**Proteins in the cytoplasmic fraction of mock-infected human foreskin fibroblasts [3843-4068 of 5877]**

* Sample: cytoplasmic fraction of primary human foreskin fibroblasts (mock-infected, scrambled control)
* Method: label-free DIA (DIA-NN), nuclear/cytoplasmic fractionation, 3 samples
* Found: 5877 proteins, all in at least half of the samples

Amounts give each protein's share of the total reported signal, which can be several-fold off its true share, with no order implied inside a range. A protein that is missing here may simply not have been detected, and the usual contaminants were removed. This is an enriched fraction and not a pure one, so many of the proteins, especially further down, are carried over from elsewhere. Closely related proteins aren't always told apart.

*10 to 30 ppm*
gene_name,annotated_in
ABHD16A,membrane
ACP5,lysosome
ACSF2,mitochondrion
ADCY9,cell membrane
AHR,cytoplasm and nucleus
AKT2,cytoplasm and nucleus
ALDH3B1,cell membrane
AMFR,endoplasmic reticulum
ANLN,nucleus and cytoplasm
APH1A,endoplasmic reticulum and Golgi
APIP,cytoplasm
ARB2A,nucleus and cytoplasm
ARHGAP29,
ARMC10,endoplasmic reticulum and mitochondrion
ARMCX1,mitochondrion
ARSA,endoplasmic reticulum and lysosome
ATG5,cytoplasm and preautophagosomal structure membrane
ATG9A,preautophagosomal structure membrane and cytoplasmic vesicle
ATP5MJ,mitochondrion
BAIAP2,cytoplasm and membrane
BCAR3,cytoplasm and cell junction
BCLAF1,cytoplasm and nucleus
BID,cytoplasm and mitochondrion
BIN3,cytoplasm and cytoskeleton
BYSL,cytoplasm and nucleus
C4A,secreted and synapse
CA5B,mitochondrion
CAMK2G,sarcoplasmic reticulum membrane
CBX5,nucleus and chromosome
CCDC25,cell membrane and endomembrane system
CDC5L,nucleus and cytoplasm
CFAP298,cytoplasm and cytoskeleton
CHEK1,nucleus and chromosome
CHN1,
CHTOP,nucleus and nucleolus
CHUK,cytoplasm and nucleus
CIP2A,cytoplasm and chromosome
CISD1,mitochondrion
CMAS,nucleus
CMTR1,nucleus
COA7,mitochondrion
COG2,Golgi
COL14A1,secreted and extracellular space
CORO7,Golgi and cytoplasmic vesicle
CRBN,cytoplasm and nucleus
CRYZL1,early endosome
CTBS,lysosome
CTIF,cytoplasm and perinuclear region
CTNNBL1,nucleus and cytoplasm
CUX1,nucleus
CYLD,cytoplasm and perinuclear region
DENND1A,cytoplasmic vesicle and clathrin-coated vesicle membrane
DLG5,cell junction and cell membrane
DNAJB12,endoplasmic reticulum and nucleus
DNAJC1,endoplasmic reticulum and nucleus
DNAJC5,cytoplasm and cytosol
DNASE2,lysosome
DOHH,
DPAGT1,endoplasmic reticulum
EEFSEC,cytoplasm and nucleus
ELAC2,mitochondrion and nucleus
ELN,secreted and extracellular space
EMC10,endoplasmic reticulum and secreted
EMG1,nucleus and nucleolus
ENDOD1,secreted
EP300/CREBBP,cytoplasm and nucleus
EXOG,mitochondrion
FAM91A1,Golgi and cytoplasmic vesicle
FCHO2,membrane and clathrin-coated pit
FGD4,cytoplasm and cytoskeleton
FMN2,cytoplasm and cytoskeleton
FN3K,
FNBP1L,cytoplasm and cytoskeleton
FXN,mitochondrion and cytoplasm
GALNS,lysosome
GDE1,cell membrane and cytoplasmic vesicle membrane
GET1,endoplasmic reticulum
GHDC,endoplasmic reticulum and nucleus
GJA1,cell membrane and cell junction
GNA12,cell membrane and lateral cell membrane
GNG12,cell membrane
H2AC20/H2AC18,nucleus and chromosome
HABP4,nucleus and cytoplasm
HDDC2,
HDHD2,
HEATR1,nucleus and nucleolus
HEXD,cytoplasm and nucleus
HFE,cell membrane
HIF1AN,nucleus and cytoplasm
HPS6,microsome membrane and cytoplasm
HS2ST1,Golgi
HSD17B14,cytoplasm
HSD17B7,endoplasmic reticulum
IL6ST,cell membrane and secreted
IRAK1,cytoplasm and nucleus
IRAK4,cytoplasm
IRF9,cytoplasm and nucleus
IRS2,cytoplasm and cytosol
ITPRIPL2,membrane
JUN,nucleus
JUP,cell junction and adherens junction
KCMF1,cytoplasm and late endosome
KDM3B,nucleus
KRT19,
KTI12,
L1CAM,cell membrane and cell projection
LARP7,nucleus and nucleoplasm
LDAH,lipid droplet and endoplasmic reticulum
LPCAT2,endoplasmic reticulum and Golgi
LPIN1,cytoplasm and cytosol
LRSAM1,cytoplasm
LSM4,nucleus
LTV1,cytoplasm
MAN1B1,endoplasmic reticulum
MATR3,nucleus
MEAF6,nucleus and nucleolus
MEPCE,nucleus
MGAT4B,Golgi
MICU2,mitochondrion
MINDY3,nucleus
MINK1,cytoplasm and postsynaptic density
MKRN2,cytoplasm and nucleus
MMAB,mitochondrion
MMGT1,endoplasmic reticulum and Golgi
MRPS14,mitochondrion
MRPS33,mitochondrion
MRPS35,mitochondrion
NAA35,cytoplasm
NAT1,cytoplasm
NAV1,cytoplasm and cytoskeleton
NEDD1,cytoplasm and cytoskeleton
NF2,cell projection and filopodium membrane
NISCH,cell membrane and cytoplasm
NRBP2,cytoplasm
NUDT1,cytoplasm and cytosol
NUDT19,peroxisome
NUP160,nucleus and nuclear pore complex
NUP62,nucleus and nuclear pore complex
OGFOD3,membrane
OTULIN,cytoplasm
PACSIN3,cytoplasm and cell membrane
PAK1,cytoplasm and cell junction
PAM,cytoplasmic vesicle and secretory vesicle membrane
PAPOLA,cytoplasm and nucleus
PARP9,cytoplasm and cytosol
PCID2,cytoplasm and nucleus
PDXP,cytoplasm and cytosol
PEX16,peroxisome
PGPEP1,cytoplasm
PHLDA3,cytoplasm and membrane
PLCD1,
PLEKHF1,nucleus and cytoplasm
PLK1,nucleus and chromosome
PNMA3,nucleus and nucleolus
PODXL,apical cell membrane and cell projection
POLR2M,nucleus
POTEKP,cytoplasm and cytoskeleton
PPP1R11,
PPP1R2,
PPP2R3A,
PRUNE2,cytoplasm
PRXL2C,
PVR,cell membrane and secreted
PWP1,nucleus and nucleolus
RAB29,cell membrane and cytoplasm
RAP1A,cell membrane and cytoplasm
RAP2C,cytoplasm and recycling endosome membrane
RAPGEF6,cytoplasm and cell membrane
RBMS2,nucleus
RDH13,mitochondrion
REEP3,endoplasmic reticulum
RFTN1,cell membrane and cytoplasm
RIDA,cytoplasm and nucleus
RMC1,lysosome and late endosome membrane
RNF126,cytoplasm and nucleus
RRP1B,nucleus and nucleolus
SDR39U1,
SF3A2,nucleus
SGPL1,endoplasmic reticulum
SIRT1,nucleus and pml body
SLC12A9,cell membrane and lysosome
SLC16A1,cell membrane and basolateral cell membrane
SLC38A10,membrane
SLC4A1AP,nucleus and cytoplasm
SMPD4,endoplasmic reticulum and Golgi
SMU1,cytoplasm and nucleus
SMYD3,cytoplasm and nucleus
SNW1,nucleus
SON,nucleus
SPG11,cytoplasm and cytosol
SPRY4,cytoplasm and cell projection
SRXN1,cytoplasm
STARD13,cytoplasm and membrane
STAT5B,cytoplasm and nucleus
STEAP3,endosome membrane
STK4,cytoplasm and nucleus
STS,cytoplasmic vesicle and secretory vesicle
SUOX,mitochondrion
TACO1,mitochondrion
TANGO6,membrane
TAOK1,cytoplasm
TATDN1,nucleus
TBC1D8B,cytoplasm and cytosol
TBK1,cytoplasm
TIMM29,mitochondrion
TP53I11,membrane
TRIM26,cytoplasm and nucleus
TRIM3,cytoplasm and early endosome
TRIM5,cytoplasm and nucleus
TRMT5,mitochondrion and nucleus
TRMT61B,mitochondrion
TSEN34,nucleus and nucleolus
TTC28,cytoplasm and cytoskeleton
TUBGCP3,cytoplasm and cytoskeleton
TUSC2,
UBE2G2,endoplasmic reticulum and lipid droplet
UEVLD,
UGGT2,endoplasmic reticulum
URGCP,cytoplasm and nucleus
URM1,cytoplasm
UXT,cytoplasm and nucleus
XPO5,nucleus and cytoplasm
ZC3H7A,nucleus
ZMIZ1,nucleus and nucleoplasm
ZWILCH,chromosome and centromere
ZYG11B,cytoplasm